Sugar alcohol

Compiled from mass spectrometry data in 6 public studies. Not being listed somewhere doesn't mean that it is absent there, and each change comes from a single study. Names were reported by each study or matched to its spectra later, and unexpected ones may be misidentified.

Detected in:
  cultured cells (Escherichia coli): 1 study
  intestinal lumen (Homo sapiens): 1 study
  stool (Homo sapiens): 1 study
  cerebrospinal fluid (Homo sapiens): 1 study
  blood serum (Homo sapiens): 1 study
  MDS-L cells (Homo sapiens): 1 study
  lung (Mus musculus): 1 study
  skeletal muscle (tibialis anterior) (Mus musculus): 1 study
  skeletal muscle (upper arm) (Mus musculus): 1 study
  bone marrow-derived macrophages (Mus musculus): 1 study
  cultured cells (Salmonella enterica): 1 study
  small intestine lumen (microbial community with Homo sapiens): 1 study

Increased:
  killed Listeria innocua (4 h) vs untreated, in bone marrow-derived macrophages from mice: 4.8× (n=4)
  1 nM OT82 vs untreated, in human MDS-L myelodysplastic syndrome cells: 3.1× (n=4)
  100 nM OT82 vs untreated, in human MDS-L myelodysplastic syndrome cells: 13× (n=4)

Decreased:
  400 µM H2O2 (30 min) vs untreated, in Salmonella enterica cells grown in MOPS-glucose minimal medium: 2× (n=5)